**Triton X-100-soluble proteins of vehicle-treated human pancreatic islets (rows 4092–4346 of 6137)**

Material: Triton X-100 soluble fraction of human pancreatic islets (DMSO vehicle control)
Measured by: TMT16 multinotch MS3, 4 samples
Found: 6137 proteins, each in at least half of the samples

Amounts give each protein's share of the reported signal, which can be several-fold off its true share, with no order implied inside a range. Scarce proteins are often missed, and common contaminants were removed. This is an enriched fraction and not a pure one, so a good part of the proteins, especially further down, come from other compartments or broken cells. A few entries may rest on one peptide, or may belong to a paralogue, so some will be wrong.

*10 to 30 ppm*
ABHD15 Protein ABHD15 [Q6UXT9]	known location: secreted
ACAD11 Acyl-CoA dehydrogenase family member 11 [Q709F0]	known location: peroxisome and mitochondrion
ADGB Androglobin [Q8N7X0]	known location: cell projection and cilium
ADH1C Alcohol dehydrogenase 1C [P00326]	known location: cytoplasm
AFTPH Aftiphilin [Q6ULP2]	known location: cytoplasm and perinuclear region
AGAP3 Arf-GAP with GTPase, ANK repeat and PH domain-containing protein 3 [Q96P47]	known location: cytoplasm
AIFM2 Ferroptosis suppressor protein 1 [Q9BRQ8]	known location: lipid droplet and cell membrane
ALG9 Alpha-1,2-mannosyltransferase ALG9 [Q9H6U8]	known location: endoplasmic reticulum
ALKBH5 RNA demethylase ALKBH5 [Q6P6C2]	known location: nucleus
AMDHD2 N-acetylglucosamine-6-phosphate deacetylase [Q9Y303]
ANKHD1 Ankyrin repeat and KH domain-containing protein 1 [Q8IWZ3]	known location: cytoplasm
ANKRD46 Ankyrin repeat domain-containing protein 46 [Q86W74]	known location: membrane
ANO10 Anoctamin-10 [Q9NW15]	known location: cell membrane
AP3M2 AP-3 complex subunit mu-2 [P53677]	known location: Golgi and cytoplasmic vesicle membrane
ARAP1 Arf-GAP with Rho-GAP domain, ANK repeat and PH domain-containing protein 1 [Q96P48]	known location: cytoplasm and Golgi
ARB2A Cotranscriptional regulator ARB2A [Q8WUF8]	known location: nucleus and cytoplasm
ARHGAP35 Rho GTPase-activating protein 35 [Q9NRY4]	known location: cytoplasm and cytoskeleton
ARHGAP5 Rho GTPase-activating protein 5 [Q13017]	known location: cytoplasm and cell membrane
ARID4B AT-rich interactive domain-containing protein 4B [Q4LE39]	known location: nucleus and cytoplasm
ARIH2 E3 ubiquitin-protein ligase ARIH2 [O95376]	known location: nucleus and cytoplasm
ARL6 ADP-ribosylation factor-like protein 6 [Q9H0F7]	known location: cell projection and cilium membrane
ASCC2 Activating signal cointegrator 1 complex subunit 2 [Q9H1I8]	known location: nucleus
ASF1B Histone chaperone ASF1B [Q9NVP2]	known location: nucleus and cytoplasm
ATF2 Cyclic AMP-dependent transcription factor ATF-2 [P15336]	known location: nucleus and cytoplasm
ATG12 Ubiquitin-like protein ATG12 [O94817]	known location: cytoplasm and preautophagosomal structure membrane
ATM Serine-protein kinase ATM [Q13315]	known location: nucleus and cytoplasmic vesicle
ATP7A Copper-transporting ATPase 1 [Q04656]	known location: Golgi and cell membrane
B3GNT9 UDP-GlcNAc:betaGal beta-1,3-N-acetylglucosaminyltransferase 9 [Q6UX72]	known location: Golgi
BBS2 BBSome complex member BBS2 [Q9BXC9]	known location: cell projection and cilium membrane
BRAF Serine/threonine-protein kinase B-raf [P15056]	known location: nucleus and cytoplasm
BRD3 Bromodomain-containing protein 3 [Q15059]	known location: nucleus and chromosome
C11orf98 Uncharacterized protein C11orf98 [E9PRG8]
C2orf76 UPF0538 protein C2orf76 [Q3KRA6]
CACFD1 Calcium channel flower homolog [Q9UGQ2]	known location: cell membrane and cytoplasmic vesicle
CAMK2G Calcium/calmodulin-dependent protein kinase type II subunit gamma [Q13555]	known location: sarcoplasmic reticulum membrane
CCDC134 Coiled-coil domain-containing protein 134 [Q9H6E4]	known location: endoplasmic reticulum and secreted
CCNT1 Cyclin-T1 [O60563]	known location: nucleus
CD82 CD82 antigen [P27701]	known location: cell membrane and cytoplasmic vesicle
CDK6 Cyclin-dependent kinase 6 [Q00534]	known location: cytoplasm and nucleus
CELA3A Chymotrypsin-like elastase family member 3A [P09093]
CEP170 Centrosomal protein of 170 kDa [Q5SW79]	known location: cytoplasm and cytoskeleton
CEPT1 Choline/ethanolaminephosphotransferase 1 [Q9Y6K0]	known location: endoplasmic reticulum and nucleus
CFAP410 Cilia- and flagella-associated protein 410 [O43822]	known location: mitochondrion and cytoplasm
CMTM4 CKLF-like MARVEL transmembrane domain-containing protein 4 [Q8IZR5]	known location: membrane
CMTR2 Cap-specific mRNA (nucleoside-2'-O-)-methyltransferase 2 [Q8IYT2]	known location: nucleus and cytoplasm
CNIH4 Protein cornichon homolog 4 [Q9P003]	known location: membrane and endoplasmic reticulum
CNN2 Calponin-2 [Q99439]
CNOT7 CCR4-NOT transcription complex subunit 7 [Q9UIV1]	known location: nucleus and cytoplasm
COL12A1 Collagen alpha-1(XII) chain [Q99715]	known location: secreted and extracellular space
COMMD7 COMM domain-containing protein 7 [Q86VX2]	known location: cytoplasmic vesicle
COQ8B Atypical kinase COQ8B, mitochondrial [Q96D53]	known location: mitochondrion and cytoplasm
CPOX Oxygen-dependent coproporphyrinogen-III oxidase, mitochondrial [P36551]	known location: mitochondrion
CRABP2 Cellular retinoic acid-binding protein 2 [P29373]	known location: cytoplasm and endoplasmic reticulum
CXADR Coxsackievirus and adenovirus receptor [P78310]	known location: cell membrane and basolateral cell membrane
DAPK2 Death-associated protein kinase 2 [Q9UIK4]	known location: cytoplasm and cytoplasmic vesicle
DDT D-dopachrome decarboxylase [P30046]	known location: cytoplasm
DDX18 ATP-dependent RNA helicase DDX18 [Q9NVP1]	known location: nucleus and nucleolus
DICER1 Endoribonuclease Dicer [Q9UPY3]	known location: cytoplasm and perinuclear region
DIP2C Disco-interacting protein 2 homolog C [Q9Y2E4]
DNAAF10 Dynein axonemal assembly factor 10 [Q96MX6]	known location: dynein axonemal particle
DOCK6 Dedicator of cytokinesis protein 6 [Q96HP0]	known location: cytoplasm and perinuclear region
DOCK9 Dedicator of cytokinesis protein 9 [Q9BZ29]	known location: endomembrane system
DPCD Protein DPCD [Q9BVM2]
DPF2 Zinc finger protein ubi-d4 [Q92785]	known location: nucleus and cytoplasm
DSG2 Desmoglein-2 [Q14126]	known location: cell membrane and cell junction
DYSF Dysferlin [O75923]	known location: cell membrane and sarcolemma
EGLN1 Egl nine homolog 1 [Q9GZT9]	known location: cytoplasm and nucleus
ELP2 Elongator complex protein 2 [Q6IA86]	known location: cytoplasm and nucleus
ELP6 Elongator complex protein 6 [Q0PNE2]	known location: cytoplasm and nucleus
EMC3 ER membrane protein complex subunit 3 [Q9P0I2]	known location: endoplasmic reticulum
EMG1 Ribosomal RNA small subunit methyltransferase NEP1 [Q92979]	known location: nucleus and nucleolus
ENDOG Endonuclease G, mitochondrial [Q14249]	known location: mitochondrion
ENPP1 Ectonucleotide pyrophosphatase/phosphodiesterase family member 1 [P22413]	known location: cell membrane and basolateral cell membrane
ENPP5 Ectonucleotide pyrophosphatase/phosphodiesterase family member 5 [Q9UJA9]	known location: secreted and membrane
EXOC6B Exocyst complex component 6B [Q9Y2D4]
FGG Fibrinogen gamma chain [P02679]	known location: secreted
FSTL4 Follistatin-related protein 4 [Q6MZW2]	known location: secreted
FTCD Formimidoyltransferase-cyclodeaminase [O95954]	known location: cytoplasm and cytosol
FUNDC1 FUN14 domain-containing protein 1 [Q8IVP5]	known location: mitochondrion
FXN Frataxin, mitochondrial [Q16595]	known location: mitochondrion and cytoplasm
GALNT7 N-acetylgalactosaminyltransferase 7 [Q86SF2]	known location: Golgi
GATAD2A Transcriptional repressor p66-alpha [Q86YP4]	known location: nucleus and chromosome
GHITM Growth hormone-inducible transmembrane protein [Q9H3K2]	known location: mitochondrion
GIT2 ARF GTPase-activating protein GIT2 [Q14161]
GNMT Glycine N-methyltransferase [Q14749]	known location: cytoplasm
GOLGA1 Golgin subfamily A member 1 [Q92805]	known location: Golgi and cytoplasmic vesicle
GOLGA7B Golgin subfamily A member 7B [Q2TAP0]	known location: cell membrane and Golgi
GPR107 Protein GPR107 [Q5VW38]	known location: cell membrane and Golgi
GRAMD1A Protein Aster-A [Q96CP6]	known location: endoplasmic reticulum and cell membrane
GTF2E2 Transcription initiation factor IIE subunit beta [P29084]	known location: nucleus
GTF3C1 General transcription factor 3C polypeptide 1 [Q12789]	known location: nucleus
GTF3C3 General transcription factor 3C polypeptide 3 [Q9Y5Q9]	known location: nucleus
HECTD4 Probable E3 ubiquitin-protein ligase HECTD4 [Q9Y4D8]	known location: membrane
HKDC1 Hexokinase HKDC1 [Q2TB90]	known location: cytoplasm and mitochondrion
HLA-H Putative HLA class I histocompatibility antigen, alpha chain H [P01893]	known location: cell membrane
HP Haptoglobin [P00738]	known location: secreted
IFI35 Interferon-induced 35 kDa protein [P80217]	known location: cytoplasm and nucleus
IPO11 Importin-11 [Q9UI26]	known location: cytoplasm and nucleus
IQSEC2 IQ motif and SEC7 domain-containing protein 2 [Q5JU85]	known location: cytoplasm
ITGA5 Integrin alpha-5 [P08648]	known location: cell membrane and cell junction
ITGB3 Integrin beta-3 [P05106]	known location: cell membrane and cell projection
ITPR1 Inositol 1,4,5-trisphosphate-gated calcium channel ITPR1 [Q14643]	known location: endoplasmic reticulum and cytoplasmic vesicle
IVNS1ABP Influenza virus NS1A-binding protein [Q9Y6Y0]	known location: cytoplasm and cytoskeleton
JUND Transcription factor JunD [P17535]	known location: nucleus
KATNAL1 Katanin p60 ATPase-containing subunit A-like 1 [Q9BW62]	known location: cytoplasm and cytoskeleton
KDSR 3-ketodihydrosphingosine reductase [Q06136]	known location: endoplasmic reticulum
KIAA1191 Putative monooxygenase p33MONOX [Q96A73]	known location: cytoplasm
KIAA1217 Sickle tail protein homolog [Q5T5P2]	known location: cytoplasm and cytoskeleton
LENG9 Leukocyte receptor cluster member 9 [Q96B70]
LGALS8 Galectin-8 [O00214]	known location: cytoplasmic vesicle and cytoplasm
LGALS9 Galectin-9 [O00182]	known location: cytoplasm and nucleus
LLGL2 LLGL scribble cell polarity complex component 2 [Q6P1M3]	known location: cytoplasm
LTBP3 Latent-transforming growth factor beta-binding protein 3 [Q9NS15]	known location: secreted and extracellular space
LTN1 E3 ubiquitin-protein ligase listerin [O94822]	known location: cytoplasm and cytosol
LYRM2 LYR motif-containing protein 2 [Q9NU23]	known location: mitochondrion
MACO1 Macoilin [Q8N5G2]	known location: nucleus and cell projection
MANBA Beta-mannosidase [O00462]	known location: lysosome
MAP3K2 Mitogen-activated protein kinase kinase kinase 2 [Q9Y2U5]	known location: cytoplasm and nucleus
MCAT Malonyl-CoA-acyl carrier protein transacylase, mitochondrial [Q8IVS2]	known location: mitochondrion
MCC Colorectal mutant cancer protein [P23508]	known location: cell membrane and cell projection
MCF2L Guanine nucleotide exchange factor DBS [O15068]	known location: cytoplasm and cell membrane
MCRS1 Microspherule protein 1 [Q96EZ8]	known location: nucleus and nucleolus
METTL3 N(6)-adenosine-methyltransferase catalytic subunit METTL3 [Q86U44]	known location: nucleus and cytoplasm
MGAT1 Alpha-1,3-mannosyl-glycoprotein 2-beta-N-acetylglucosaminyltransferase [P26572]	known location: Golgi and cytoplasm
MGAT4A Alpha-1,3-mannosyl-glycoprotein 4-beta-N-acetylglucosaminyltransferase A [Q9UM21]	known location: Golgi and secreted
Mgu Uroporphyrinogen-III synthase [P10746]	known location: cytoplasm and cytosol
MIF4GD MIF4G domain-containing protein [A9UHW6]	known location: cytoplasm and nucleus
MMRN1 Multimerin-1 [Q13201]	known location: secreted
MORF4L1 Mortality factor 4-like protein 1 [Q9UBU8]	known location: nucleus
MRPL55 Large ribosomal subunit protein mL55 [Q7Z7F7]	known location: mitochondrion
MSL1 Male-specific lethal 1 homolog [Q68DK7]	known location: nucleus and nucleoplasm
MTR Methionine synthase [Q99707]	known location: cytoplasm
MTSS1 Protein MTSS 1 [O43312]	known location: cytoplasm and cytoskeleton
MUC1 Mucin-1 [P15941]	known location: apical cell membrane and secreted
MYO1E Unconventional myosin-Ie [Q12965]	known location: cytoplasm and cytoskeleton
NADK2 NAD kinase 2, mitochondrial [Q4G0N4]	known location: mitochondrion
NBEAL2 Neurobeachin-like protein 2 [Q6ZNJ1]	known location: endoplasmic reticulum
NDRG4 Protein NDRG4 [Q9ULP0]	known location: cytoplasm and cytosol
NEGR1 Neuronal growth regulator 1 [Q7Z3B1]	known location: cell membrane
NEU1 Sialidase-1 [Q99519]	known location: lysosome and cell membrane
NF1 Neurofibromin [P21359]	known location: nucleus and nucleolus
NFXL1 NF-X1-type zinc finger protein NFXL1 [Q6ZNB6]	known location: membrane
NKTR NK-tumor recognition protein [P30414]	known location: cell membrane
NKX2-8 Homeobox protein Nkx-2.8 [O15522]	known location: nucleus
NLN Neurolysin, mitochondrial [Q9BYT8]	known location: mitochondrion and cytoplasm
NRBF2 Nuclear receptor-binding factor 2 [Q96F24]	known location: nucleus and cytoplasm
NRP1 Neuropilin-1 [O14786]	known location: secreted and mitochondrion
NUDCD3 NudC domain-containing protein 3 [Q8IVD9]
NUP88 Nuclear pore complex protein Nup88 [Q99567]	known location: nucleus and nuclear pore complex
NXN Nucleoredoxin [Q6DKJ4]	known location: cytoplasm and cytosol
OPLAH 5-oxoprolinase [O14841]	known location: cytoplasm and cytosol
P3H3 Prolyl 3-hydroxylase 3 [Q8IVL6]	known location: endoplasmic reticulum
PAF1 RNA polymerase II-associated factor 1 homolog [Q8N7H5]	known location: nucleus
PANK2 Pantothenate kinase 2, mitochondrial [Q9BZ23]	known location: mitochondrion and nucleus
PDP1 [Pyruvate dehydrogenase [acetyl-transferring]]-phosphatase 1, mitochondrial [Q9P0J1]	known location: mitochondrion
PDZD8 PDZ domain-containing protein 8 [Q8NEN9]	known location: endoplasmic reticulum
PGK2 Phosphoglycerate kinase 2 [P07205]	known location: cytoplasm
PI4KB Phosphatidylinositol 4-kinase beta [Q9UBF8]	known location: endomembrane system and mitochondrion
PIH1D1 PIH1 domain-containing protein 1 [Q9NWS0]	known location: nucleus
PIP5K1C Phosphatidylinositol 4-phosphate 5-kinase type-1 gamma [O60331]	known location: cell membrane and endomembrane system
PLA2G15 Lysosomal phospholipase A and acyltransferase [Q8NCC3]	known location: lysosome and secreted
PLCD1 1-phosphatidylinositol 4,5-bisphosphate phosphodiesterase delta-1 [P51178]
PLEKHM2 Pleckstrin homology domain-containing family M member 2 [Q8IWE5]	known location: cytoplasm and lysosome
PLRG1 Pleiotropic regulator 1 [O43660]	known location: nucleus
PLSCR3 Phospholipid scramblase 3 [Q9NRY6]	known location: mitochondrion and nucleus
PNMA2 Paraneoplastic antigen Ma2 [Q9UL42]	known location: nucleus and nucleolus
POLR2E DNA-directed RNA polymerases I, II, and III subunit RPABC1 [P19388]	known location: nucleus and nucleolus
POLR2G DNA-directed RNA polymerase II subunit RPB7 [P62487]	known location: nucleus
POLR2L DNA-directed RNA polymerases I, II, and III subunit RPABC5 [P62875]	known location: nucleus and nucleolus
POMGNT2 Protein O-linked-mannose beta-1,4-N-acetylglucosaminyltransferase 2 [Q8NAT1]	known location: endoplasmic reticulum
POSTN Periostin [Q15063]	known location: Golgi and secreted
PPM1F Protein phosphatase 1F [P49593]
PPP6R1 Serine/threonine-protein phosphatase 6 regulatory subunit 1 [Q9UPN7]	known location: cytoplasm
PSPH Phosphoserine phosphatase [P78330]	known location: cytoplasm and cytosol
PTDSS1 Phosphatidylserine synthase 1 [P48651]	known location: endoplasmic reticulum
PTGFRN Prostaglandin F2 receptor negative regulator [Q9P2B2]	known location: endoplasmic reticulum and Golgi
PTPN2 Tyrosine-protein phosphatase non-receptor type 2 [P17706]	known location: endoplasmic reticulum and nucleus
PTPRK Receptor-type tyrosine-protein phosphatase kappa [Q15262]	known location: cell junction and adherens junction
PUDP Pseudouridine-5'-phosphatase [Q08623]
PYROXD2 Pyridine nucleotide-disulfide oxidoreductase domain-containing protein 2 [Q8N2H3]	known location: mitochondrion
Q6ZSR9 Uncharacterized protein FLJ45252
RAB31 Ras-related protein Rab-31 [Q13636]	known location: Golgi and early endosome
RALBP1 RalA-binding protein 1 [Q15311]	known location: cell membrane and cytoplasm
RALGPS2 Ras-specific guanine nucleotide-releasing factor RalGPS2 [Q86X27]	known location: cytoplasm and cell membrane
RCC1 Regulator of chromosome condensation [P18754]	known location: nucleus and chromosome
RIMBP2 RIMS-binding protein 2 [O15034]	known location: cell membrane and synapse
RNASEH2B Ribonuclease H2 subunit B [Q5TBB1]	known location: nucleus
ROMO1 Reactive oxygen species modulator 1 [P60602]	known location: mitochondrion
RSBN1 Lysine-specific demethylase 9 [Q5VWQ0]	known location: nucleus
RTF2 Replication termination factor 2 [Q9BY42]	known location: chromosome
RUFY2 RUN and FYVE domain-containing protein 2 [Q8WXA3]	known location: nucleus
SDE2 Splicing regulator SDE2 [Q6IQ49]	known location: nucleus and cytoplasm
SFN 14-3-3 protein sigma [P31947]	known location: cytoplasm and nucleus
SIN3A Paired amphipathic helix protein Sin3a [Q96ST3]	known location: nucleus and nucleolus
SLC25A44 Solute carrier family 25 member 44 [Q96H78]	known location: mitochondrion
SLC29A1 Equilibrative nucleoside transporter 1 [Q99808]	known location: basolateral cell membrane and apical cell membrane
SLC39A6 Zinc transporter ZIP6 [Q13433]	known location: cell membrane and cell projection
SLC9A7 Sodium/hydrogen exchanger 7 [Q96T83]	known location: Golgi and recycling endosome membrane
SLFN5 Schlafen family member 5 [Q08AF3]
SMDT1 Essential MCU regulator, mitochondrial [Q9H4I9]	known location: mitochondrion
SNRPF Small nuclear ribonucleoprotein F [P62306]	known location: cytoplasm and cytosol
SPAST Spastin [Q9UBP0]	known location: membrane and endoplasmic reticulum
SSU72 RNA polymerase II subunit A C-terminal domain phosphatase SSU72 [Q9NP77]	known location: nucleus and cytoplasm
ST3GAL6 Type 2 lactosamine alpha-2,3-sialyltransferase [Q9Y274]	known location: Golgi
STRN Striatin [O43815]	known location: cytoplasm and membrane
STX10 Syntaxin-10 [O60499]	known location: Golgi
STX17 Syntaxin-17 [P56962]	known location: endoplasmic reticulum and smooth endoplasmic reticulum membrane
SULT1A3 Sulfotransferase 1A3 [P0DMM9]	known location: cytoplasm
SYNGR1 Synaptogyrin-1 [O43759]	known location: cytoplasmic vesicle and secretory vesicle
SYS1 Protein SYS1 homolog [Q8N2H4]	known location: Golgi
TACC2 Transforming acidic coiled-coil-containing protein 2 [O95359]	known location: cytoplasm and nucleus
TAOK1 Serine/threonine-protein kinase TAO1 [Q7L7X3]	known location: cytoplasm
TBC1D9 TBC1 domain family member 9 [Q6ZT07]
TEX9 Testis-expressed protein 9 [Q8N6V9]	known location: cytoplasm and cytoskeleton
TFCP2 Alpha-globin transcription factor CP2 [Q12800]	known location: nucleus
TGFB1I1 Transforming growth factor beta-1-induced transcript 1 protein [O43294]	known location: cell junction and focal adhesion
TIMM22 Mitochondrial import inner membrane translocase subunit Tim22 [Q9Y584]	known location: mitochondrion
TIMM8B Mitochondrial import inner membrane translocase subunit Tim8 B [Q9Y5J9]	known location: mitochondrion
TMA16 Translation machinery-associated protein 16 [Q96EY4]	known location: nucleus
TMEM59 Transmembrane protein 59 [Q9BXS4]	known location: late endosome membrane and lysosome
TNFAIP2 Tumor necrosis factor alpha-induced protein 2 [Q03169]
TP53BP1 TP53-binding protein 1 [Q12888]	known location: nucleus and chromosome
TPST1 Protein-tyrosine sulfotransferase 1 [O60507]	known location: Golgi
TRA2A Transformer-2 protein homolog alpha [Q13595]	known location: nucleus
TRAF2 TNF receptor-associated factor 2 [Q12933]	known location: cytoplasm
TRAPPC4 Trafficking protein particle complex subunit 4 [Q9Y296]	known location: postsynaptic cell membrane and Golgi
TRIP10 Cdc42-interacting protein 4 [Q15642]	known location: cytoplasm and cytoskeleton
TRMT61A tRNA (adenine(58)-N(1))-methyltransferase catalytic subunit TRMT61A [Q96FX7]	known location: nucleus
TSSC4 U5 small nuclear ribonucleoprotein TSSC4 [Q9Y5U2]	known location: nucleus and cytoplasm
TUBGCP2 Gamma-tubulin complex component 2 [Q9BSJ2]	known location: cytoplasm and cytoskeleton
TUSC3 Dolichyl-diphosphooligosaccharide--protein glycosyltransferase subunit TUSC3 [Q13454]	known location: endoplasmic reticulum
UBE2G1 Ubiquitin-conjugating enzyme E2 G1 [P62253]
UBR5 E3 ubiquitin-protein ligase UBR5 [O95071]	known location: nucleus and cytoplasm
UEVLD Ubiquitin-conjugating enzyme E2 variant 3 [Q8IX04]
UNC119B Protein unc-119 homolog B [A6NIH7]	known location: cell projection and cilium
UPF2 Regulator of nonsense transcripts 2 [Q9HAU5]	known location: cytoplasm and perinuclear region
URI1 Unconventional prefoldin RPB5 interactor 1 [O94763]	known location: nucleus and cytoplasm
USP11 Ubiquitin carboxyl-terminal hydrolase 11 [P51784]	known location: nucleus and cytoplasm
USP48 Ubiquitin carboxyl-terminal hydrolase 48 [Q86UV5]	known location: cytoplasm and nucleus
VEGFA Vascular endothelial growth factor A, long form [P15692]	known location: cytoplasm and nucleus
VPS41 Vacuolar protein sorting-associated protein 41 homolog [P49754]	known location: endosome membrane and late endosome membrane
WBP4 WW domain-binding protein 4 [O75554]	known location: nucleus
WDR12 Ribosome biogenesis protein WDR12 [Q9GZL7]	known location: nucleus and nucleolus
WDR26 WD repeat-containing protein 26 [Q9H7D7]	known location: cytoplasm and nucleus
WDR81 WD repeat-containing protein 81 [Q562E7]	known location: early endosome membrane and late endosome membrane
WIPI2 WD repeat domain phosphoinositide-interacting protein 2 [Q9Y4P8]	known location: preautophagosomal structure membrane
XIAP E3 ubiquitin-protein ligase XIAP [P98170]	known location: cytoplasm and nucleus
XPC DNA repair protein complementing XP-C cells [Q01831]	known location: nucleus and chromosome
ZC3H4 Zinc finger CCCH domain-containing protein 4 [Q9UPT8]	known location: chromosome
ZC3H7A Zinc finger CCCH domain-containing protein 7A [Q8IWR0]	known location: nucleus
ZCCHC3 Zinc finger CCHC domain-containing protein 3 [Q9NUD5]	known location: cytoplasm
ZFAND6 AN1-type zinc finger protein 6 [Q6FIF0]	known location: cytoplasm
ZNF346 Zinc finger protein 346 [Q9UL40]	known location: nucleus and nucleolus
ZNF830 Zinc finger protein 830 [Q96NB3]	known location: nucleus and chromosome
ZNRD2 Protein ZNRD2 [O60232]	known location: cytoplasm